Nucleoside diphosphate kinase 1 (NDK1), Arabidopsis thaliana

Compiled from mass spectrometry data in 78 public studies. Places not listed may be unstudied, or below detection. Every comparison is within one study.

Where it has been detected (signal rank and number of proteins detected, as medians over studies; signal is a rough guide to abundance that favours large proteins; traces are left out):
• cultured cells; #20 of 3500 (3 studies, 7 to 78)
• cell suspension culture; #29 of 4800 (1 study)
• whole plant; #94 of 4600 (5 studies, 48 to 230)
• dry seed; #81 of 2800 (1 study)
• rosette; #92 of 2500 (5 studies, 60 to 130)
• root; #130 of 4800 (7 studies, 48 to 200)
• shoot; #140 of 4100 (6 studies, 66 to 160)
• seedling; #150 of 3800 (21 studies, middle half 92 to 250)
• seed; #120 of 1400 (3 studies, 110 to 130)
• leaf; #180 of 2100 (17 studies, middle half 150 to 230)
• seedling (Arabidopsis thaliana with Actinacidiphila cocklensis); #220 of 2400 (1 study)
• seedling (Arabidopsis thaliana with Actinacidiphila bryophytorum); #220 of 2400 (1 study)
• embryo; #220 of 1900 (1 study)
• leaf epidermis (Arabidopsis thaliana with Fusarium graminearum); #370 of 3600 (1 study)
• leaf trichomes; #250 of 940 (1 study)
• leaf epidermis; #610 of 3700 (1 study)
• mature pollen; #900 of 3700 (1 study)

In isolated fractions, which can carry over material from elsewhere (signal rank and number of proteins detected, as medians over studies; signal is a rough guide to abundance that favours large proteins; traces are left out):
• cell suspension culture, soluble fraction; #31 of 6000 (1 study)
• seed, monosomes; #240 of 6300 (1 study)
• hypocotyl, cytosol; #160 of 2900 (1 study)
• leaf, soluble fraction; #150 of 2000 (2 studies, 130 to 160)
• leaf, apoplastic fluid; #120 of 1300 (1 study)
• seed, polysomes; #260 of 5300 (1 study)
• leaf apoplast, apoplastic fluid (Arabidopsis thaliana with Albugo laibachii); #170 of 2000 (1 study)
• leaf apoplast, apoplastic fluid (Arabidopsis thaliana with Albugo candida); #220 of 2000 (1 study)
• leaf, membranes; #250 of 2000 (2 studies, 180 to 320)
• leaf, ammonium sulfate fraction; #210 of 1300 (1 study)
• leaf apoplast, apoplastic fluid; #240 of 1400 (2 studies, 180 to 290)
• leaf, Golgi apparatus; #180 of 730 (1 study)
• rosette, apoplast; #210 of 780 (1 study)
• cotyledon, soluble fraction; #430 of 1800 (1 study)
• inflorescence, nuclei-enriched extract; #870 of 3200 (1 study)
• root, plasma membrane; #1200 of 4800 (1 study)

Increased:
• cold acclimation vs non-acclimated, in apoplastic cell wall-associated proteins extracted with CaCl2 from rosettes of Arabidopsis thaliana accession Col-0: 1.8× (n=4)
• Cvi-0 vs Col-0, imbibed seeds, monosomal fraction, in seeds of Arabidopsis thaliana accession Cvi-0 vs seeds of Arabidopsis thaliana accession Col-0: 2.5× (n=3)

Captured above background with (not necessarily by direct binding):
• TRB3-GFP pull-down vs EDS1-GFP background control, in anti-GFP pull-downs from nuclei-enriched extracts of leaves of transgenic Arabidopsis thaliana plants: quantified only in TRB3-GFP (n=3)